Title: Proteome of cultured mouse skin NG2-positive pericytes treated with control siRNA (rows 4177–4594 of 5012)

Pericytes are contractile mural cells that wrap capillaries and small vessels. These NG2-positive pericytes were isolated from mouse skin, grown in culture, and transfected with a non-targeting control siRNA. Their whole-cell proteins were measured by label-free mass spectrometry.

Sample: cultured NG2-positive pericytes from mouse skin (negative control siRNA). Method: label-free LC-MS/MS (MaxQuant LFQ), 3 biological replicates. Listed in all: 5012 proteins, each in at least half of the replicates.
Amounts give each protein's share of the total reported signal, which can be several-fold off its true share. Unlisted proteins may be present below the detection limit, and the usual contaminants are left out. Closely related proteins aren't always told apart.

symbol	accession	abundance (ppm)
Cox20	Q9D7J4	5
Plaur	P35456	5
Spns1	Q8R0G7	5
Krr1	Q8BGA5	5
Rmdn3	Q3UJU9	5
Exosc8	Q9D753	5
Angptl2	Q9R045	5
B4galt7	Q8R087	4.9
Coa7	Q921H9	4.9
Rrp8	Q9DB85	4.9
Ndufaf3	Q9JKL4	4.9
Mob3a	Q8BSU7	4.9
Slc20a2	Q80UP8	4.9
Lrig1	P70193	4.9
Zdhhc20	Q5Y5T1	4.9
Stard3	Q61542	4.9
Avl9	Q80U56	4.9
Paox	Q8C0L6	4.9
Mrpl40	Q9Z2Q5	4.9
Htatsf1	Q8BGC0	4.9
Eml3	Q8VC03	4.9
Nubp1	Q9R060	4.9
Arid1a	A2BH40	4.9
Usp46/Usp12	P62069	4.9
Ints14	Q8R3P6	4.9
Mrpl2	Q9D773	4.9
Nmes1	Q810Q5	4.9
Amotl1	Q9D4H4	4.8
Prkcb	P68404	4.8
Trmt10c	Q3UFY8	4.8
Arhgef5	E9Q7D5	4.8
Rpp30	O88796	4.8
Nadk	P58058	4.8
Pan3	Q640Q5	4.8
Mrpl19	Q9D338	4.8
Cd2bp2	Q9CWK3	4.8
Ttc4	Q8R3H9	4.8
Pex3	Q9QXY9	4.8
Tamm41	Q3TUH1	4.8
Uck1	P52623	4.8
Pank3	Q8R2W9	4.8
Wdfy3	Q6VNB8	4.8
Rcbtb2	Q99LJ7	4.8
Krit1	Q6S5J6	4.8
Dhcr7	O88455	4.8
Smad1/Smad9/Smad5	P70340	4.7
Adprs	Q8CG72	4.7
Camsap1	A2AHC3	4.7
Letmd1	Q924L1	4.7
Kirrel1	Q80W68	4.7
Rnf40	Q3U319	4.7
Hmgn2	P09602	4.7
Cap2	Q9CYT6	4.7
Usp40	Q8BWR4	4.7
Msh6	P54276	4.7
Zfyve21	Q8VCM3	4.7
Cdk17	Q8K0D0	4.7
Rngtt	O55236	4.7
Polr2d	Q9D7M8	4.7
Gdap2	Q9DBL2	4.7
Psmg2	Q9EST4	4.7
Tgfbr2	Q62312	4.7
Tppp3	Q9CRB6	4.7
Cetn3	O35648	4.7
Ntpcr	Q9CQA9	4.7
Gask1b	Q3UPI1	4.7
Irf9	Q61179	4.7
Hsd3b6	O35469	4.7
Ypel5	P62700	4.6
Twsg1	Q9EP52	4.6
Bloc1s4	Q8VED2	4.6
Cdkn2aip	Q8BI72	4.6
Mecp2	Q9Z2D6	4.6
Zcchc8	Q9CYA6	4.6
Senp8	Q9D2Z4	4.6
Rnd3	P61588	4.6
Errfi1	Q99JZ7	4.6
Cdk7	Q03147	4.6
Cldnd1	Q9CQX5	4.6
Asap2	Q7SIG6	4.5
Zyg11b	Q3UFS0	4.5
Stk26	Q99JT2	4.5
Capn5	O08688	4.5
Slain2	Q8CI08	4.5
Dpp4	P28843	4.5
Ablim3	Q69ZX8	4.5
Echdc1	Q9D9V3	4.5
Paat	Q9D2Q3	4.5
Mlst8	Q9DCJ1	4.5
Wdr48	Q8BH57	4.5
Mtnd5	P03921	4.5
Naa16	Q9DBB4	4.5
Slc38a2	Q8CFE6	4.5
Zc3h14	Q8BJ05	4.5
Ppil4	Q9CXG3	4.5
Tdrd3	Q91W18	4.5
Dse	Q8BLI4	4.5
Mpdu1	Q9R0Q9	4.5
Gsdme	Q9Z2D3	4.5
Mrpl28	Q9D1B9	4.5
Def6	Q8C2K1	4.4
Prkd1	Q62101	4.4
Slc19a2	Q9EQN9	4.4
Mfn1	Q811U4	4.4
Syde1	Q9DBZ9	4.4
Arhgap12	Q8C0D4	4.4
Ckap2	Q3V1H1	4.4
Rabgap1l	A6H6A9	4.4
Timm10b	Q9WV96	4.4
Ppp2r5b	Q6PD28	4.4
S100b	P50114	4.4
Rapgef2	Q8CHG7	4.4
Acsf3	Q3URE1	4.4
Rufy2	Q8R4C2	4.4
Setdb1	O88974	4.4
Ltbp2	O08999	4.4
Sncg	Q9Z0F7	4.3
Sgce	O70258	4.3
Ranbp10	Q6VN19	4.3
Riok3	Q9DBU3	4.3
Ube2e1/Ube2e2/Ube2e3	P52482	4.3
Tut4	B2RX14	4.3
Isy1	Q69ZQ2	4.3
Limd2	Q8BGB5	4.3
Myd88	P22366	4.3
Dock6	Q8VDR9	4.3
Mrps16	Q9CPX7	4.3
Manea	Q6NXH2	4.3
Stk38l	Q7TSE6	4.3
Crnkl1	P63154	4.3
Mib1	Q80SY4	4.3
Ldaf1	Q922Z1	4.3
Sirpa	P97797	4.3
Ash2l	Q91X20	4.3
Dimt1	Q9D0D4	4.3
Sod3	O09164	4.3
Naa30	Q8CES0	4.3
Bicd1	Q8BR07	4.3
Cwc22	Q8C5N3	4.3
Cnot2	Q8C5L3	4.3
Lpgat1	Q91YX5	4.2
Gemin6	Q9CX53	4.2
Cox7c	P17665	4.2
Mndal	D0QMC3	4.2
Cwf19l1	Q8CI33	4.2
Tnfrsf23	Q9ER63	4.2
Sms	P97355	4.2
Ankrd28	Q505D1	4.2
Spg11	Q3UHA3	4.2
Mkln1	O89050	4.2
Nol7	Q9D7Z3	4.2
Slc15a4	Q91W98	4.2
Rbm34	Q8C5L7	4.2
Ercc6l	Q8BHK9	4.2
Lias	Q99M04	4.2
Itga1	Q3V3R4	4.1
Ahsa2	Q8N9S3	4.1
Tsku	Q8CBR6	4.1
Fnbp1	Q80TY0	4.1
Bola3	Q8CEI1	4.1
Pkn1	P70268	4.1
Wdr81	Q5ND34	4.1
Mid1	O70583	4.1
Mrps24	Q9CQV5	4.1
Sult1a1	P52840	4.1
Dcun1d3	Q8K0V2	4.1
Camsap2	Q8C1B1	4.1
Psen1	P49769	4.1
Slc27a1	Q60714	4.1
Gpt2	Q8BGT5	4.1
Ctsf	Q9R013	4.1
Fahd1	Q8R0F8	4.1
Dicer1	Q8R418	4.1
Pnpo	Q91XF0	4.1
Rab4a	P56371	4.1
Rnf121	Q8R1Z9	4.1
Ncbp2	Q9CQ49	4.1
Cadm4	Q8R464	4.1
Rab2b	P59279	4
Atp13a3	Q5XF89	4
Hykk	Q5U5V2	4
Znf512	Q69Z99	4
Cox15	Q8BJ03	4
Slc36a1	Q8K4D3	4
Tcp11l1	Q8BTG3	4
Smpd1	Q04519	4
Zwint	Q9CQU5	4
Ormdl3	Q9CPZ6	4
Ercc4	Q9QZD4	4
Tmem65	Q4VAE3	4
Wtap	Q9ER69	4
Sord	Q64442	4
Exd2	Q8VEG4	4
Tbc1d22a	Q8R5A6	4
Alkbh1	P0CB42	4
Gan	Q8CA72	4
Hdhd5	Q91WM2	4
Ubl7	Q91W67	4
Virma	A2AIV2	4
Tnfaip3	Q60769	4
Xab2	Q9DCD2	4
Vill	Q91YD6	4
Med1	Q925J9	4
Lrrc75a	Q7TSF4	4
Ciao3	Q7TMW6	4
Sco1	Q5SUC9	4
Afg1l	Q3V384	3.9
Trrap	Q80YV3	3.9
Desi2	Q9D291	3.9
Gpr107	Q8BUV8	3.9
Mettl1	Q9Z120	3.9
Sdc3	Q64519	3.9
Coa6	Q8BGD8	3.9
Qrich1	Q3UA37	3.9
Cebpz	P53569	3.9
Q8C5K5	Q8C5K5	3.9
Rnaseh2a	Q9CWY8	3.9
Mad1l1	Q9WTX8	3.9
Mrps26	Q80ZS3	3.9
Bloc1s5	Q8R015	3.9
Acot11	Q8VHQ9	3.9
Zdhhc5	Q8VDZ4	3.9
Irgq	Q8VIM9	3.9
Ptdss1	Q99LH2	3.9
Tmem192	Q9CXT7	3.9
Smn1	P97801	3.9
Nelfa	Q8BG30	3.9
Bcs1l	Q9CZP5	3.8
Mrpl24	Q9CQ06	3.8
Mrpl22	Q8BU88	3.8
Dlc1	Q9R0Z9	3.8
Exosc1	Q9DAA6	3.8
Serpine2	Q07235	3.8
Gadd45gip1	Q9CR59	3.8
Sirt5	Q8K2C6	3.8
Actr5	Q80US4	3.8
Armh3	Q6PD19	3.8
Gabarapl2	P60521	3.8
Atp9b	P98195	3.8
Uros	P51163	3.8
Fdxr	Q61578	3.8
Haus4	Q8BFT2	3.8
Leng8	Q8CBY3	3.8
Plxdc2	Q9DC11	3.8
Vldlr	P98156	3.8
Hps6	Q8BLY7	3.8
Tax1bp1	Q3UKC1	3.8
Haus7	Q8BKT8	3.8
Mpp7	Q8BVD5	3.8
Ngdn	Q9DB96	3.7
Fam107b	Q3TGF2	3.7
Cgnl1	Q6AW69	3.7
Gtf2e1	Q9D0D5	3.7
Tcaf1	Q8BNE1	3.7
Mras	O08989	3.7
Orc4	O88708	3.7
Rit1	P70426	3.7
Ints6	Q6PCM2	3.7
Med27	Q9DB40	3.7
Cnot11	Q9CWN7	3.7
H2ax	P27661	3.7
Stn1	Q8K2X3	3.7
Agap3	Q8VHH5	3.7
Gprc5a	Q8BHL4	3.7
Ttc9c	Q810A3	3.7
Bmp1	P98063	3.7
Tmem201	A2A8U2	3.7
Wdr73	Q9CWR1	3.7
Ggt7	Q99JP7	3.7
Hexim1	Q8R409	3.7
Lrch4	Q921G6	3.6
Mrpl21	Q9D1N9	3.6
Brap	Q99MP8	3.6
Kif13a	Q9EQW7	3.6
Tmem230	Q8CIB6	3.6
Phf11a	Q8BVM9	3.6
Morf4l2	Q9R0Q4	3.6
Tp53	P02340	3.6
Uevld	Q3U1V6	3.6
Mrps18b	Q99N84	3.6
Aasdhppt	Q9CQF6	3.6
Adat2	Q6P6J0	3.6
Ccs	Q9WU84	3.6
Ddx41	Q91VN6	3.6
Fbxo38	Q8BMI0	3.6
Csgalnact2	Q8C1F4	3.6
Dapk1	Q80YE7	3.6
Acad10	Q8K370	3.5
Haus2	Q9CQS9	3.5
Tbl1xr1	Q8BHJ5	3.5
Wdr53	Q9DB94	3.5
Slc11a2	P49282	3.5
Icmt	Q9EQK7	3.5
Ddx55	Q6ZPL9	3.5
Diaph3	Q9Z207	3.5
Frg1	P97376	3.5
Arb2a	Q3TNH5	3.5
Xaf1	Q5NBU8	3.5
Tmem160	Q9D938	3.5
Grk5	Q8VEB1	3.4
Rtkn	Q8C6B2	3.4
Rpf1	Q7TND5	3.4
Ints1	Q6P4S8	3.4
Ccnk	O88874	3.4
IntS13	Q8QZV7	3.4
Serinc1	Q9QZI8	3.4
Riok1	Q922Q2	3.4
C1galt1c1	Q9JMG2	3.4
Sepsecs	Q6P6M7	3.4
Nbea	Q9EPN1	3.4
Ror2	Q9Z138	3.4
Mgrn1	Q9D074	3.4
Gorab	Q8BRM2	3.4
Hdac6	Q9Z2V5	3.4
Coq7	P97478	3.4
Ccdc97	Q9DBT3	3.4
Rin3	P59729	3.4
Armcx3	Q8BHS6	3.3
Mbd2	Q9Z2E1	3.3
Gpr180	Q8BPS4	3.3
Lims2	Q91XD2	3.3
Ap4b1	Q9WV76	3.3
Mrpl1	Q99N96	3.3
Wdr47	Q8CGF6	3.3
Mtmr3	Q8K296	3.3
Polr3h	Q9D2C6	3.3
Wdr59	Q8C0M0	3.3
Ttc3	O88196	3.3
Slc39a14	Q75N73	3.3
Acsl3	Q9CZW4	3.3
Ppat	Q8CIH9	3.3
Nme4	Q9WV84	3.3
Tmem126a	Q9D8Y1	3.3
Gcat	O88986	3.3
Fars2	Q99M01	3.2
Mars2	Q499X9	3.2
Tspan9	Q8BJU2	3.2
Rassf8	Q8CJ96	3.2
Fgfr1op2	Q9CRA9	3.2
Ssh3	Q8K330	3.2
Smurf2	A2A5Z6	3.2
Arf2	Q8BSL7	3.2
Dph2	Q9CR25	3.2
Asf1a	Q9CQE6	3.2
Slc25a10	Q9QZD8	3.2
Pggt1b	Q8BUY9	3.2
Bnip3l	Q9Z2F7	3.2
Wnk2	Q3UH66	3.2
Ubac1	Q8VDI7	3.2
Cdc27	A2A6Q5	3.2
Pafah2	Q8VDG7	3.2
Vamp5	Q9Z2P8	3.2
Fam136a	Q9CR98	3.2
Slx9	P58468	3.2
Ctu2	Q3U308	3.2
Dcaf13	Q6PAC3	3.2
Znf593	Q9DB42	3.2
Zcchc24	B2RVL6	3.1
Wdr54	Q9R0D8	3.1
Sec11c	Q9D8V7	3.1
Nek6	Q9ES70	3.1
Slc4a4	O88343	3.1
Ephb4/Ephb3	P54761	3.1
Gpn1	Q8VCE2	3.1
Bckdk	O55028	3.1
Ap5b1	Q3TAP4	3.1
Gnao1	P18872	3.1
Tor4a	Q8BH02	3.1
Elp6	Q8BK75	3.1
Fbxo22	Q78JE5	3.1
Dgke	Q9R1C6	3.1
Lrrk2	Q5S006	3.1
Urgcp	Q5NCI0	3.1
Hmg20a	Q9DC33	3.1
Coq5	Q9CXI0	3.1
Gga3	Q8BMI3	3.1
Ints9	Q8K114	3
Sap30bp	Q02614	3
Tanc1	Q0VGY8	3
Camlg	P49070	3
Rabl3	Q9D4V7	3
Acp6	Q8BP40	3
Pros1	Q08761	3
Timm17b	Q9Z0V7	3
Agpat4	Q8K4X7	3
Tut1	Q8R3F9	3
Fosl2	P47930	3
Antxr2	Q6DFX2	3
Mxra8	Q9DBV4	3
Smpd3	Q9JJY3	3
Gspt2	Q149F3	3
Nfkbib	Q60778	3
Selenot	P62342	3
Srbd1	Q497V5	3
Stk10	O55098	3
Usp18	Q9WTV6	2.9
Rab3a	P63011	2.9
Abcd4	O89016	2.9
Acad11	Q80XL6	2.9
Asah2	Q9JHE3	2.9
Dyrk1a	Q61214	2.9
Entpd2	O55026	2.9
Mrpl51	Q9CPY1	2.9
Gpx3	P46412	2.9
Grem1	O70326	2.9
Ncoa2	Q61026	2.9
Wdr74	Q8VCG3	2.9
Phkb	Q7TSH2	2.9
Acss2	Q9QXG4	2.9
Foxp1	P58462	2.9
Lpl	P11152	2.9
Rabggtb	P53612	2.9
Lats1	Q8BYR2	2.9
Pam	P97467	2.9
Tab1	Q8CF89	2.9
Adnp	Q9Z103	2.9
Ylpm1	Q9R0I7	2.9
Fnbp1l	Q8K012	2.9